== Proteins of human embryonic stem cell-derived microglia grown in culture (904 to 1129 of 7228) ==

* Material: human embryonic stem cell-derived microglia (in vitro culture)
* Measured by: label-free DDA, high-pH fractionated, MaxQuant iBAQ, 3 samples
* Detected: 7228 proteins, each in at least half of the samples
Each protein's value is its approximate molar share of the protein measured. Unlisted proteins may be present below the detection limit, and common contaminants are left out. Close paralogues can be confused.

* LMAN2 (Vesicular integral-membrane protein VIP36)  0.017%
* NIPSNAP2 (Protein NipSnap homolog 2)  0.017%
* RARS1 (Arginine--tRNA ligase, cytoplasmic)  0.017%
* EHD1 (EH domain-containing protein 1)  0.017%
* GABARAP (Gamma-aminobutyric acid receptor-associated protein)  0.017%
* NDRG2 (Protein NDRG2)  0.017%
* MATR3 (Matrin-3)  0.017%
* COPB1 (Coatomer subunit beta)  0.017%
* SLC25A1 (Tricarboxylate transport protein, mitochondrial)  0.017%
* TOMM40 (Mitochondrial import receptor subunit TOM40 homolog)  0.017%
* NDUFA13 (NADH dehydrogenase [ubiquinone] 1 alpha subcomplex subunit 13)  0.017%
* PSMB8 (Proteasome subunit beta type-8)  0.017%
* GET3 (ATPase GET3)  0.017%
* CYFIP1 (Cytoplasmic FMR1-interacting protein 1)  0.017%
* SH3GLB1 (Endophilin-B1)  0.017%
* IGF2BP3 (Insulin-like growth factor 2 mRNA-binding protein 3)  0.016%
* SIRPA/SIRPB1 (Tyrosine-protein phosphatase non-receptor type substrate 1)  0.016%
* PSMB6 (Proteasome subunit beta type-6)  0.016%
* HACD3 (Very-long-chain (3R)-3-hydroxyacyl-CoA dehydratase 3)  0.016%
* LRPAP1 (Alpha-2-macroglobulin receptor-associated protein)  0.016%
* TXNRD1 (Thioredoxin reductase 1, cytoplasmic)  0.016%
* GARS1 (Glycine--tRNA ligase)  0.016%
* APBB1IP (Amyloid beta A4 precursor protein-binding family B member 1-interacting protein)  0.016%
* ADPGK (ADP-dependent glucokinase)  0.016%
* TRPV2 (Transient receptor potential cation channel subfamily V member 2)  0.016%
* PRKAR1A (cAMP-dependent protein kinase type I-alpha regulatory subunit)  0.016%
* RNASET2 (Ribonuclease T2)  0.016%
* HNRNPUL2 (Heterogeneous nuclear ribonucleoprotein U-like protein 2)  0.016%
* SCPEP1 (Retinoid-inducible serine carboxypeptidase)  0.016%
* PSMD13 (26S proteasome non-ATPase regulatory subunit 13)  0.016%
* NAGA (Alpha-N-acetylgalactosaminidase)  0.016%
* HMOX1 (Heme oxygenase 1)  0.016%
* PLAUR (Urokinase plasminogen activator surface receptor)  0.016%
* PEA15 (Astrocytic phosphoprotein PEA-15)  0.016%
* PPP1R18 (Phostensin)  0.016%
* SERPINB6 (Serpin B6)  0.016%
* HPCAL1 (Hippocalcin-like protein 1)  0.016%
* GNAI3 (Guanine nucleotide-binding protein G(i) subunit alpha-3)  0.016%
* PYCARD (Apoptosis-associated speck-like protein containing a CARD)  0.016%
* CPT2 (Carnitine O-palmitoyltransferase 2, mitochondrial)  0.016%
* RAB35 (Ras-related protein Rab-35)  0.016%
* MAP2K1 (Dual specificity mitogen-activated protein kinase kinase 1)  0.016%
* SRSF4 (Serine/arginine-rich splicing factor 4)  0.016%
* CPNE3 (Copine-3)  0.016%
* CNN2 (Calponin-2)  0.016%
* PSMD12 (26S proteasome non-ATPase regulatory subunit 12)  0.016%
* IARS2 (Isoleucine--tRNA ligase, mitochondrial)  0.016%
* HYOU1 (Hypoxia up-regulated protein 1)  0.016%
* RPS24 (Small ribosomal subunit protein eS24)  0.016%
* SSBP1 (Single-stranded DNA-binding protein, mitochondrial)  0.016%
* CD47 (Leukocyte surface antigen CD47)  0.016%
* DNAJC8 (DnaJ homolog subfamily C member 8)  0.016%
* CAMK1 (Calcium/calmodulin-dependent protein kinase type 1)  0.016%
* FBL (rRNA 2'-O-methyltransferase fibrillarin)  0.016%
* HARS1 (Histidine--tRNA ligase, cytoplasmic)  0.015%
* FAM162A (Protein FAM162A)  0.015%
* CXCL8 (Interleukin-8)  0.015%
* DAB2 (Disabled homolog 2)  0.015%
* CAND1 (Cullin-associated NEDD8-dissociated protein 1)  0.015%
* UQCRQ (Cytochrome b-c1 complex subunit 8)  0.015%
* AP2S1 (AP-2 complex subunit sigma)  0.015%
* DHCR7 (7-dehydrocholesterol reductase)  0.015%
* ABCE1 (ATP-binding cassette sub-family E member 1)  0.015%
* FUS (RNA-binding protein FUS)  0.015%
* SEPTIN11 (Septin-11)  0.015%
* OGDH (2-oxoglutarate dehydrogenase complex component E1)  0.015%
* CPPED1 (Serine/threonine-protein phosphatase CPPED1)  0.015%
* SNRPA (U1 small nuclear ribonucleoprotein A)  0.015%
* CD59 (CD59 glycoprotein)  0.015%
* DDRGK1 (DDRGK domain-containing protein 1)  0.015%
* ADSS2 (Adenylosuccinate synthetase isozyme 2)  0.015%
* STOML2 (Stomatin-like protein 2, mitochondrial)  0.015%
* MCTS1 (Malignant T-cell-amplified sequence 1)  0.015%
* TUBB6 (Tubulin beta-6 chain)  0.015%
* KARS1 (Lysine--tRNA ligase)  0.015%
* DPP4 (Dipeptidyl peptidase 4)  0.015%
* HP1BP3 (Heterochromatin protein 1-binding protein 3)  0.015%
* STRAP (Serine-threonine kinase receptor-associated protein)  0.015%
* IQGAP2 (Ras GTPase-activating-like protein IQGAP2)  0.015%
* CBR1 (Carbonyl reductase [NADPH] 1)  0.015%
* BID (BH3-interacting domain death agonist)  0.015%
* H6PD (GDH/6PGL endoplasmic bifunctional protein)  0.015%
* PRMT1 (Protein arginine N-methyltransferase 1)  0.015%
* SUCLG2 (Succinate--CoA ligase [GDP-forming] subunit beta, mitochondrial)  0.015%
* SEPTIN6 (Septin-6)  0.015%
* SNRPA1 (U2 small nuclear ribonucleoprotein A')  0.015%
* LAMTOR2 (Ragulator complex protein LAMTOR2)  0.015%
* ENO2 (Gamma-enolase)  0.015%
* TNS3 (Tensin-3)  0.015%
* IDI1 (Isopentenyl-diphosphate Delta-isomerase 1)  0.014%
* UCHL3 (Ubiquitin carboxyl-terminal hydrolase isozyme L3)  0.014%
* NUDT21 (Cleavage and polyadenylation specificity factor subunit 5)  0.014%
* CST3 (Cystatin-C)  0.014%
* KPNA4 (Importin subunit alpha-3)  0.014%
* VPS4B (Vacuolar protein sorting-associated protein 4B)  0.014%
* ADRM1 (Proteasomal ubiquitin receptor ADRM1)  0.014%
* NDUFA6 (NADH dehydrogenase [ubiquinone] 1 alpha subcomplex subunit 6)  0.014%
* DYNC1H1 (Cytoplasmic dynein 1 heavy chain 1)  0.014%
* UFC1 (Ubiquitin-fold modifier-conjugating enzyme 1)  0.014%
* U2AF2 (Splicing factor U2AF 65 kDa subunit)  0.014%
* EIF3A (Eukaryotic translation initiation factor 3 subunit A)  0.014%
* PDHB (Pyruvate dehydrogenase E1 component subunit beta, mitochondrial)  0.014%
* TARS1 (Threonine--tRNA ligase 1, cytoplasmic)  0.014%
* RALA (Ras-related protein Ral-A)  0.014%
* FAH (Fumarylacetoacetase)  0.014%
* HNMT (Histamine N-methyltransferase)  0.014%
* TTYH3 (Protein tweety homolog 3)  0.014%
* RAB31 (Ras-related protein Rab-31)  0.014%
* RRAGC (Ras-related GTP-binding protein C)  0.014%
* SNU13 (NHP2-like protein 1)  0.014%
* TXNDC5 (Thioredoxin domain-containing protein 5)  0.014%
* AHCYL1 (S-adenosylhomocysteine hydrolase-like protein 1)  0.014%
* ARRB1 (Beta-arrestin-1)  0.014%
* PURA (Transcriptional activator protein Pur-alpha)  0.014%
* HINT3 (Adenosine 5'-monophosphoramidase HINT3)  0.014%
* CSK (Tyrosine-protein kinase CSK)  0.014%
* GAA (Lysosomal alpha-glucosidase)  0.014%
* OLA1 (Obg-like ATPase 1)  0.014%
* HLA-DRB1 (HLA class II histocompatibility antigen, DRB1 beta chain)  0.014%
* WBP2 (WW domain-binding protein 2)  0.014%
* PTPA (Serine/threonine-protein phosphatase 2A activator)  0.014%
* COA6 (Cytochrome c oxidase assembly factor 6 homolog)  0.014%
* EIF3G (Eukaryotic translation initiation factor 3 subunit G)  0.014%
* KIF5B (Kinesin-1 heavy chain)  0.014%
* AKR7A2 (Aflatoxin B1 aldehyde reductase member 2)  0.014%
* FLOT1 (Flotillin-1)  0.014%
* EIF1AX/EIF1AY (Eukaryotic translation initiation factor 1A, X-chromosomal)  0.014%
* NUCB1 (Nucleobindin-1)  0.014%
* CAB39 (Calcium-binding protein 39)  0.014%
* TRIM28 (Transcription intermediary factor 1-beta)  0.014%
* SWAP70 (Switch-associated protein 70)  0.014%
* PRXL2A (Peroxiredoxin-like 2A)  0.014%
* PITPNA (Phosphatidylinositol transfer protein alpha isoform)  0.014%
* ACSL3 (Fatty acid CoA ligase Acsl3)  0.014%
* RGS10 (Regulator of G-protein signaling 10)  0.014%
* SLC25A13 (Electrogenic aspartate/glutamate antiporter SLC25A13, mitochondrial)  0.013%
* MAT2B (Methionine adenosyltransferase 2 subunit beta)  0.013%
* SEC13 (Protein SEC13 homolog)  0.013%
* SYPL1 (Synaptophysin-like protein 1)  0.013%
* VARS1 (Valine--tRNA ligase)  0.013%
* PSMD9 (26S proteasome non-ATPase regulatory subunit 9)  0.013%
* ILK (Scaffold protein ILK)  0.013%
* ESYT1 (Extended synaptotagmin-1)  0.013%
* ALDH9A1 (4-trimethylaminobutyraldehyde dehydrogenase)  0.013%
* HMGB2 (High mobility group protein B2)  0.013%
* NECAP2 (Adaptin ear-binding coat-associated protein 2)  0.013%
* TNFAIP8L2 (Tumor necrosis factor alpha-induced protein 8-like protein 2)  0.013%
* DNAJA1 (DnaJ homolog subfamily A member 1)  0.013%
* SELENOH (Selenoprotein H)  0.013%
* VKORC1 (Vitamin K epoxide reductase complex subunit 1)  0.013%
* HLA-A (HLA class I histocompatibility antigen, A alpha chain)  0.013%
* HNRNPDL (Heterogeneous nuclear ribonucleoprotein D-like)  0.013%
* POR (NADPH--cytochrome P450 reductase)  0.013%
* APEH (Acylamino-acid-releasing enzyme)  0.013%
* DNAJC3 (DnaJ homolog subfamily C member 3)  0.013%
* MICOS13 (MICOS complex subunit MIC13)  0.013%
* GPX4 (Phospholipid hydroperoxide glutathione peroxidase GPX4)  0.013%
* ETF1 (Eukaryotic peptide chain release factor subunit 1)  0.013%
* PARVG (Gamma-parvin)  0.013%
* AP2A1 (AP-2 complex subunit alpha-1)  0.013%
* SUGT1 (Protein SGT1 homolog)  0.013%
* IFI16 (Gamma-interferon-inducible protein 16)  0.013%
* DDAH2 (Putative hydrolase DDAH2)  0.013%
* SAMM50 (Sorting and assembly machinery component 50 homolog)  0.013%
* BZW1 (eIF5-mimic protein 2)  0.013%
* AP1M1 (AP-1 complex subunit mu-1)  0.013%
* MAP4 (Microtubule-associated protein 4)  0.013%
* NDUFB9 (NADH dehydrogenase [ubiquinone] 1 beta subcomplex subunit 9)  0.013%
* GIMAP4 (GTPase IMAP family member 4)  0.013%
* MAP2K2 (Dual specificity mitogen-activated protein kinase kinase 2)  0.013%
* PTGR1 (Prostaglandin reductase 1)  0.013%
* NMT1 (Glycylpeptide N-tetradecanoyltransferase 1)  0.013%
* ANPEP (Aminopeptidase N)  0.013%
* QKI (KH domain-containing RNA-binding protein QKI)  0.013%
* HNRNPF (Heterogeneous nuclear ribonucleoprotein F)  0.013%
* EIF3C/EIF3CL (Eukaryotic translation initiation factor 3 subunit C)  0.013%
* EIF5 (Eukaryotic translation initiation factor 5)  0.013%
* DERA (Deoxyribose-phosphate aldolase)  0.013%
* UAP1L1 (UDP-N-acetylhexosamine pyrophosphorylase-like protein 1)  0.013%
* CD84 (SLAM family member 5)  0.013%
* PLPBP (Pyridoxal phosphate homeostasis protein)  0.013%
* ABHD12 (Lysophosphatidylserine lipase ABHD12)  0.013%
* MMP14 (Matrix metalloproteinase-14)  0.013%
* NAXE (NAD(P)H-hydrate epimerase)  0.013%
* ARHGAP1 (Rho GTPase-activating protein 1)  0.013%
* MANBA (Beta-mannosidase)  0.013%
* PGRMC1 (Membrane-associated progesterone receptor component 1)  0.013%
* MLEC (Malectin)  0.013%
* NDUFB3 (NADH dehydrogenase [ubiquinone] 1 beta subcomplex subunit 3)  0.013%
* ABHD10 (Palmitoyl-protein thioesterase ABHD10, mitochondrial)  0.013%
* CHCHD4 (Mitochondrial intermembrane space import and assembly protein 40)  0.013%
* SNX1 (Sorting nexin-1)  0.013%
* SNX9 (Sorting nexin-9)  0.012%
* SARS1 (Serine--tRNA ligase, cytoplasmic)  0.012%
* HIBADH (3-hydroxyisobutyrate dehydrogenase, mitochondrial)  0.012%
* MYO1E (Unconventional myosin-Ie)  0.012%
* ATG7 (Ubiquitin-like modifier-activating enzyme ATG7)  0.012%
* PDCD6 (Programmed cell death protein 6)  0.012%
* ARMT1 (Damage-control phosphatase ARMT1)  0.012%
* DHRS4/DHRS4L2 (Dehydrogenase/reductase SDR family member 4)  0.012%
* PRKAR2A (cAMP-dependent protein kinase type II-alpha regulatory subunit)  0.012%
* RHEB (GTP-binding protein Rheb)  0.012%
* PPCS (Phosphopantothenate--cysteine ligase)  0.012%
* PSMD8 (26S proteasome non-ATPase regulatory subunit 8)  0.012%
* EPRS1 (Bifunctional glutamate/proline--tRNA ligase)  0.012%
* GART (Trifunctional purine biosynthetic protein adenosine-3)  0.012%
* PRCP (Lysosomal Pro-X carboxypeptidase)  0.012%
* ITGAX (Integrin alpha-X)  0.012%
* ALCAM (CD166 antigen)  0.012%
* RBM8A (RNA-binding protein 8A)  0.012%
* VPS25 (Vacuolar protein-sorting-associated protein 25)  0.012%
* LRRFIP1 (Leucine-rich repeat flightless-interacting protein 1)  0.012%
* CNP (2',3'-cyclic-nucleotide 3'-phosphodiesterase)  0.012%
* KCNAB2 (Voltage-gated potassium channel subunit beta-2)  0.012%
* PSMD1 (26S proteasome non-ATPase regulatory subunit 1)  0.012%
* PSMD10 (26S proteasome non-ATPase regulatory subunit 10)  0.012%
* SEC31A (Protein transport protein Sec31A)  0.012%
* LSM6 (U6 snRNA-associated Sm-like protein LSm6)  0.012%
* NES (Nestin)  0.012%
* LRPPRC (Leucine-rich PPR motif-containing protein, mitochondrial)  0.012%
* LUC7L2 (Putative RNA-binding protein Luc7-like 2)  0.012%
* GNA13 (Guanine nucleotide-binding protein subunit alpha-13)  0.012%
* GPC4 (Glypican-4)  0.012%
* NDUFS3 (NADH dehydrogenase [ubiquinone] iron-sulfur protein 3, mitochondrial)  0.012%
* NCKAP1L (Nck-associated protein 1-like)  0.012%
* SYAP1 (Synapse-associated protein 1)  0.012%